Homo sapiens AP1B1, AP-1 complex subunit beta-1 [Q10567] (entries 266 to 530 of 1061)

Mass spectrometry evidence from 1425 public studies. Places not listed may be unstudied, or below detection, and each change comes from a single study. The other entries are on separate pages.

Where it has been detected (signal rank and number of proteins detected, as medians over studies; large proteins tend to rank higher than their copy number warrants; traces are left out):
- DKFZ-BT40 cells [#910 of 5600 (1 study)]
- AC16 cells [#980 of 6500 (2 studies, 600 to 1400)]
- brain endothelial cells [#1100 of 8500 (1 study)]
- dentate gyrus [#850 of 4900 (1 study)]
- HFFF-TERT fibroblasts (Homo sapiens with Human betaherpesvirus 5) [#1000 of 7000 (2 studies, 770 to 1300)]
- KCNR cells [#1100 of 8700 (1 study)]
- NB1 cells [#1100 of 8300 (2 studies, 830 to 1400)]
- ovarian clear cell carcinoma cells [#960 of 6100 (1 study)]
- head and neck squamous cell carcinoma tumor [#1200 of 9200 (1 study)]
- H1299 cells [#1100 of 7300 (3 studies, 960 to 1100)]
- mature monocyte-derived dendritic cells (Homo sapiens with human herpesvirus 2) [#770 of 3800 (1 study)]
- BE(2)-C cells [#1100 of 7400 (1 study)]
- fibroblasts (Homo sapiens with Murine respirovirus) [#1100 of 7300 (1 study)]
- Huh7 xenograft tumor (Homo sapiens with Mus musculus) [#820 of 4400 (1 study)]
- cultured breast cell line [#1000 of 6900 (1 study)]
- SCC13 cells [#820 of 4400 (1 study)]
- vertebra [#940 of 5700 (1 study)]
- neutrophils [#670 of 2900 (5 studies, 280 to 880)]
- THP-1 cells (Homo sapiens with Mycobacterium marinum) [#690 of 3100 (1 study)]
- stratum corneum [#750 of 3500 (1 study)]
- endothelial colony forming cells [#1100 of 8300 (1 study)]
- monocytes (Homo sapiens with Zika virus) [#670 of 2800 (1 study)]
- cytotrophoblast progenitor cells [#680 of 2900 (1 study)]
- peripheral blood leukemia cells [#950 of 5600 (3 studies, 890 to 1100)]
- CD4+CCR6+ T cells [#890 of 5000 (1 study)]
- inner limiting membrane [#330 of 670 (1 study)]
- HEK293 cells [#930 of 5400 (49 studies, middle half 630 to 1400)]
- epidermis of skin equivalent [#770 of 3700 (1 study)]
- OPM-2 cells [#1100 of 8100 (1 study)]
- spleen [#720 of 3200 (1 study)]
- HL-60 cells [#860 of 4600 (6 studies, 220 to 3700)]
- olfactory bulb [#700 of 3000 (2 studies, 610 to 790)]
- memory T cells [#950 of 5500 (1 study)]
- 3D bone model [#740 of 3300 (1 study)]
- AML blasts [#970 of 5800 (2 studies, 940 to 1000)]
- endometrial organoids [#420 of 1100 (1 study)]
- placental villi [#730 of 3200 (1 study)]
- renal proximal tubular epithelial cells [#1100 of 7500 (1 study)]
- OKF6/TERT1 cells [#830 of 4100 (1 study)]
- SK-MEL-28 cells [#1100 of 7000 (2 studies, 830 to 1300)]
- HepG2 cells [#1000 of 6000 (20 studies, middle half 750 to 1400)]
- colon organoids [#750 of 3300 (3 studies, 490 to 770)]
- T cells [#800 of 3900 (6 studies, 540 to 1400)]
- brain [#860 of 4500 (4 studies, 310 to 2400)]
- cultured cancer cells [#1200 of 8300 (1 study)]
- colorectal tumor [#820 of 4000 (5 studies, 420 to 1200)]
- pluripotent stem cells [#980 of 5600 (1 study)]
- hESC-derived organoids [#1100 of 7200 (1 study)]
- A1847 cells [#870 of 4400 (1 study)]
- medulla oblongata [#710 of 2900 (1 study)]
- alveoli [#490 of 1400 (1 study)]
- A375 cells [#1000 of 5900 (14 studies, middle half 710 to 1300)]
- dental pulp stem cells [#870 of 4400 (1 study)]
- renal proximal tubular epithelial cells (Homo sapiens with BK polyomavirus) [#1100 of 7500 (1 study)]
- pelvis [#980 of 5400 (1 study)]
- urothelial cells (Homo sapiens with BK polyomavirus) [#1100 of 7500 (1 study)]
- PC-3 cells [#1000 of 5800 (10 studies, middle half 750 to 1100)]
- HMy2.C1R cells [#1200 of 7700 (1 study)]
- dorsolateral prefrontal cortex [#710 of 2800 (1 study)]
- placental villi (Homo sapiens with Zika virus) [#750 of 3200 (1 study)]
- melanoma [#1100 of 7300 (3 studies, 700 to 1500)]
- OCI-AML3 cells [#850 of 4100 (3 studies, 450 to 1800)]
- gingival crevicular fluid [#400 of 880 (1 study)]
- colorectal cancer organoids [#1100 of 6200 (3 studies, 610 to 2100)]
- urothelial cells [#1200 of 7500 (1 study)]
- germinal vesicle oocytes [#1000 of 6000 (1 study)]
- JHOC-5 cells [#1100 of 6900 (2 studies, 320 to 1900)]
- Kasumi-1 cells [#960 of 5000 (2 studies, 720 to 1200)]
- SW1463 cells [#1300 of 8600 (1 study)]
- epiretinal membrane [#460 of 1200 (1 study)]
- osteoblasts [#1100 of 7100 (1 study)]
- hTERT-BJ-5ta fibroblasts [#660 of 2300 (1 study)]
- granulosa cells [#860 of 4000 (4 studies, 600 to 1100)]
- aortic endothelial cells [#1100 of 6100 (2 studies, 1000 to 1100)]
- peripheral blood AML blasts [#1000 of 5500 (1 study)]
- induced neurons [#1000 of 5900 (5 studies, 430 to 1500)]
- SH-SY5Y cells [#1200 of 7300 (14 studies, middle half 1000 to 1400)]
- skin tumor [#820 of 3500 (2 studies, 350 to 1300)]
- fibroblastic foci [#620 of 2000 (2 studies, 350 to 890)]
- iPSC-derived myoblasts [#1000 of 5700 (1 study)]
- kidney [#810 of 3400 (6 studies, 520 to 1300)]
- SNU-C5 cells (Homo sapiens with Escherichia coli) [#1300 of 9100 (1 study)]
- SKOV3-IP1 cells [#1100 of 6300 (1 study)]
- bone marrow [#860 of 3800 (2 studies, 710 to 1000)]
- WI-38 cells [#700 of 2500 (1 study)]
- gastric cancer cell lines [#1200 of 7500 (1 study)]
- A549-hACE2 cells [#1100 of 6700 (1 study)]
- induced pluripotent stem cells [#1200 of 7200 (19 studies, middle half 830 to 1500)]
- synovial fibroblasts [#1100 of 6000 (1 study)]
- Flp-In 293 cells [#1200 of 7700 (1 study)]
- T-REx-293 cells [#1200 of 7100 (2 studies)]
- liver metastasis [#1200 of 7000 (1 study)]
- OMM2.5 cells [#820 of 3400 (1 study)]
- motor cortex [#780 of 3000 (1 study)]
- U2OS cells [#1000 of 5000 (19 studies, middle half 720 to 1200)]
- hepatocyte spheroids [#800 of 3200 (3 studies, 760 to 1200)]
- THP-1 macrophages [#980 of 4800 (9 studies, middle half 450 to 1400)]
- N/TERT keratinocytes [#970 of 4700 (1 study)]
- sputum [#610 of 1800 (3 studies, 540 to 610)]
- THP-1 cells [#970 of 4600 (18 studies, middle half 690 to 1100)]
- HCC827 cells [#960 of 4500 (2 studies, 200 to 1700)]
- 2-cell embryo [#1100 of 6100 (1 study)]
- coronary artery smooth muscle cells [#860 of 3600 (2 studies, 790 to 930)]
- Huh7 cells (Homo sapiens with MERS coronavirus) [#1200 of 6900 (1 study)]
- chorionic villi [#480 of 1100 (2 studies, 360 to 600)]
- OECM-1 cells [#1200 of 6700 (1 study)]
- U1 cells (Homo sapiens with Human immunodeficiency virus 1) [#1200 of 6400 (1 study)]
- thyroid gland [#910 of 4000 (3 studies, 870 to 1200)]
- adrenal gland [#1100 of 6300 (3 studies, 800 to 1500)]
- fibroblasts (Homo sapiens with Human betaherpesvirus 5) [#1200 of 6900 (1 study)]
- maternal-fetal contact region [#500 of 1200 (1 study)]
- myotubes [#850 of 3500 (2 studies, 510 to 1200)]
- liver [#990 of 4700 (21 studies, middle half 670 to 1200)]
- NCI-H1975 cells [#800 of 3000 (1 study)]
- HMC3 cells [#1300 of 8100 (2 studies, 820 to 1800)]
- fibroblasts [#1100 of 5700 (6 studies, 820 to 1300)]
- differentiated neurons [#830 of 3200 (1 study)]
- liver spheroids [#1100 of 5900 (1 study)]
- D283 Med cells [#1400 of 9600 (1 study)]
- endothelial cells [#750 of 2700 (2 studies, 640 to 860)]
- C-33 A cells [#540 of 1400 (1 study)]
- MRC-5 cells [#1000 of 4700 (2 studies, 730 to 1300)]
- PNT1A cells [#1100 of 5300 (1 study)]
- MFM223 and MDA-MB-231 cells [#1200 of 6900 (1 study)]
- cerebellar cortex [#570 of 1500 (1 study)]
- Ewing sarcoma xenograft tumors (Homo sapiens with Mus musculus) [#1100 of 5600 (1 study)]
- tear fluid [#770 of 2700 (6 studies, 490 to 1300)]
- HaCaT cells [#1000 of 4900 (6 studies, 490 to 1500)]
- SNU-C5 cells [#1300 of 8000 (1 study)]
- iPSC-derived cortical neurons [#1100 of 5500 (2 studies, 570 to 1600)]
- iPSC-derived neurons [#1200 of 6600 (5 studies, 410 to 1400)]
- A549-hACE2 cells (Homo sapiens with Severe acute respiratory syndrome coronavirus 2) [#1200 of 6700 (1 study)]
- lentoid bodies [#1400 of 8700 (1 study)]
- NCI-H292 cells [#1200 of 6000 (1 study)]
- substantia nigra [#850 of 3200 (4 studies, 580 to 1500)]
- AGS cells [#1100 of 5300 (3 studies, 1000 to 1200)]
- tumor pericytes [#1100 of 5600 (1 study)]
- NUGC cells [#710 of 2200 (1 study)]
- A431/CCKBR cells [#890 of 3500 (1 study)]
- 1BR3-hTERT cells [#1300 of 7400 (1 study)]
- bone marrow mesenchymal stem cells [#1100 of 5500 (2 studies, 1100 to 1200)]
- HEK293T cells [#1100 of 5200 (47 studies, middle half 760 to 1300)]
- prostate cancer cells [#1300 of 7100 (3 studies, 450 to 1900)]
- N/TERT-1 keratinocytes [#1300 of 6900 (1 study)]
- BeWo b30 cells [#960 of 4000 (1 study)]
- NT2-D1 cells [#1100 of 4800 (1 study)]
- NT2 cells [#1200 of 6100 (2 studies)]
- ocular surface [#600 of 1600 (1 study)]
- giant cell tumor of bone cells [#1300 of 7000 (1 study)]
- MCF10A cells [#1000 of 4500 (10 studies, middle half 890 to 1400)]
- T24 cells [#1000 of 4400 (4 studies, 500 to 1400)]
- skin [#890 of 3400 (11 studies, middle half 530 to 1100)]
- esophagus [#800 of 2800 (6 studies, 200 to 1700)]
- HBEC3-KT cells [#1000 of 4600 (1 study)]
- NCI-H2030 cells [#1100 of 5600 (2 studies, 1100 to 1200)]
- mesenchymal stem cells [#1100 of 4800 (4 studies, 770 to 1400)]
- MelJuSo cells [#1100 of 5000 (2 studies, 880 to 1300)]
- HK-2 cells [#1000 of 4600 (2 studies, 810 to 1300)]
- pancreatic tumor [#1100 of 5100 (4 studies, 540 to 1200)]
- paraganglioma [#900 of 3500 (1 study)]
- brain organoids (Homo sapiens with Oropouche virus) [#1100 of 5200 (1 study)]
- prostate tumor xenograft [#590 of 1500 (1 study)]
- aortic valve [#950 of 3800 (1 study)]
- MUTZ-3 cells [#990 of 4200 (1 study)]
- colorectal adenoma [#1100 of 5200 (2 studies, 960 to 1300)]
- white matter [#780 of 2600 (5 studies, 390 to 1100)]
- SK-OV-3 cells [#1000 of 4400 (4 studies, 210 to 1300)]
- naive T cells [#1100 of 5400 (1 study)]
- thrombus [#650 of 1800 (2 studies, 260 to 1000)]
- primary hepatocytes [#1100 of 5400 (2 studies, 1100 to 1200)]
- HEL cells [#1100 of 5500 (1 study)]
- Ewing sarcoma cells [#1300 of 7300 (1 study)]
- Hep3B2.1-7 cells [#1300 of 6600 (1 study)]
- iPSC-derived astrocytes [#1300 of 6800 (4 studies, 1000 to 1600)]
- stem cell-derived cardiomyocyte aggregates [#980 of 4000 (1 study)]
- T-ALL cells [#1300 of 7500 (1 study)]
- HGEK-16 gingival keratinocytes (Homo sapiens with Aggregatibacter aphrophilus) [#900 of 3300 (1 study)]
- MKN cells [#730 of 2200 (1 study)]
- induced hepatocytes [#1200 of 5900 (1 study)]
- hCMEC/D3 cells [#1200 of 5500 (2 studies, 1100 to 1300)]
- MEG-01 cells [#1300 of 7300 (2 studies, 980 to 1700)]
- HAP1 cells [#1300 of 7100 (10 studies, middle half 830 to 1800)]
- WaGa cells (Homo sapiens with Merkel cell polyomavirus) [#1000 of 4200 (1 study)]
- CD4+ T cells [#1100 of 5200 (4 studies, 700 to 2300)]
- bone marrow mesenchymal stromal cells [#1100 of 4800 (2 studies, 960 to 1200)]
- A2780 cells [#1400 of 7300 (3 studies, 250 to 1500)]
- monocytes [#840 of 2800 (3 studies, 450 to 850)]
- CD34+ bone marrow cells [#1000 of 4100 (1 study)]
- dermal fibroblasts [#1200 of 5700 (9 studies, middle half 770 to 1300)]
- patient-derived glioblastoma cells [#1000 of 4100 (1 study)]
- ileal surface epithelium [#510 of 1100 (1 study)]
- RPE1 cells [#980 of 3800 (4 studies, 430 to 1900)]
- epidermis [#720 of 2100 (4 studies, 480 to 1500)]
- hippocampus [#1000 of 4100 (4 studies, 710 to 3300)]
- low-grade serous ovarian carcinoma cell lines [#1200 of 5500 (1 study)]
- keratinocytes [#1000 of 4100 (6 studies, 570 to 1300)]
- semen [#680 of 1800 (1 study)]
- coronary artery endothelial cells [#1100 of 4700 (3 studies, 850 to 2100)]
- nasal secretions [#600 of 1400 (1 study)]
- sensorimotor cortex [#910 of 3200 (1 study)]
- IMR-90 cells [#1400 of 7500 (1 study)]
- LPS141 cells [#1300 of 6600 (1 study)]
- HGEK-16 gingival keratinocytes (Homo sapiens with Aggregatibacter actinomycetemcomitans) [#930 of 3300 (1 study)]
- gingival fibroblasts (Homo sapiens with Human alphaherpesvirus 1) [#1200 of 5200 (1 study)]
- Hs 578T cells [#1200 of 5600 (2 studies)]
- osteosarcoma cells [#1400 of 7100 (1 study)]
- high-grade glioma [#1100 of 4600 (1 study)]
- BT-549 cells [#1200 of 5900 (4 studies, 920 to 1700)]
- podocytes [#840 of 2700 (2 studies, 740 to 940)]
- prefrontal cortex [#660 of 1600 (3 studies, 630 to 890)]
- articular chondrocytes [#1400 of 7200 (1 study)]
- CFPAC-1 cells [#760 of 2200 (2 studies, 490 to 1000)]
- HUVEC-CS cells [#1300 of 5900 (1 study)]
- HCT116 cells [#1200 of 5400 (31 studies, middle half 910 to 1400)]
- brainstem [#1000 of 4000 (1 study)]
- 2102Ep cells [#930 of 3200 (1 study)]
- hematopoietic stem cells [#970 of 3500 (1 study)]
- Panc 10.05 cells [#1200 of 5500 (1 study)]
- glioma stem cells [#1400 of 7000 (3 studies, 1100 to 2200)]
- SNU-423 cells [#1300 of 6600 (1 study)]
- RD cells [#1500 of 7700 (2 studies, 790 to 2100)]
- visceral adipose tissue [#800 of 2400 (2 studies, 420 to 1200)]
- U937 cells [#1300 of 5800 (5 studies, 560 to 2000)]
- adipocytes [#1000 of 3700 (2 studies, 300 to 1700)]
- Hs 766T cells [#810 of 2400 (2 studies, 610 to 1000)]
- liver microtissues [#600 of 1300 (1 study)]
- SGBS preadipocytes [#850 of 2600 (1 study)]
- LM3 cells [#1200 of 5300 (1 study)]
- LNCaP-abl cells [#730 of 1900 (1 study)]
- Panc-1 cells [#1300 of 5900 (7 studies, 570 to 2000)]
- small intestine epithelium [#500 of 890 (1 study)]
- oral squamous cell carcinoma [#1100 of 4600 (1 study)]
- thyroid [#740 of 1900 (2 studies, 600 to 880)]
- thoracic aorta [#1400 of 6800 (1 study)]
- breast cell lines [#820 of 2300 (1 study)]
- HGEK-16 gingival keratinocytes (Homo sapiens with Aggregatibacter aphrophilus with Aggregatibacter actinomycetemcomitans) [#970 of 3300 (1 study)]
- proximal tubular epithelial cells [#1300 of 6400 (1 study)]
- DU145 cells [#1300 of 6200 (2 studies, 1200 to 1500)]
- trophectoderm stem cells [#930 of 3000 (1 study)]
- AML cells [#1300 of 5800 (4 studies, 300 to 1700)]
- seminal plasma [#470 of 780 (1 study)]
- HPAC cells [#830 of 2400 (3 studies, 500 to 1100)]
- DLD-1 cells [#1000 of 3800 (9 studies, middle half 940 to 1500)]
- endometrium [#1100 of 4000 (1 study)]
- hepatocytes [#1000 of 3500 (7 studies, 610 to 2000)]
- meibomian gland carcinoma cells [#1000 of 3800 (1 study)]
- K562 cells [#1300 of 5900 (22 studies, middle half 1100 to 1700)]
- NCH82 cells [#870 of 2600 (1 study)]
- HFE145 cells [#830 of 2400 (1 study)]
- middle temporal gyrus [#970 of 3200 (1 study)]
- VL-17A cells [#1300 of 6100 (1 study)]
- bone marrow stromal stem cells [#1000 of 3700 (1 study)]
- Huh1 cells [#1300 of 5900 (2 studies, 250 to 2400)]
- sonicate fluid [#900 of 2700 (1 study)]
- activated CD4+ T cells [#1000 of 3400 (1 study)]
- HFFF2 cells (Homo sapiens with Human betaherpesvirus 5) [#1400 of 6800 (1 study)]
- Purkinje cells [#1000 of 3400 (1 study)]
- NCI-H23 cells [#1300 of 5400 (2 studies, 1000 to 1500)]
- 1411H cells [#790 of 2100 (1 study)]
- hepatic stellate cells [#1400 of 6400 (1 study)]
- NUGC-4 cells [#830 of 2300 (1 study)]
- SUP-T1 cells [#900 of 2700 (2 studies, 860 to 930)]
- HaCaT cells (Homo sapiens with Human alphaherpesvirus 1) [#1300 of 5800 (1 study)]
- skin fibroblasts [#1100 of 4100 (9 studies, middle half 850 to 1500)]
- LN-229 cells [#930 of 2900 (1 study)]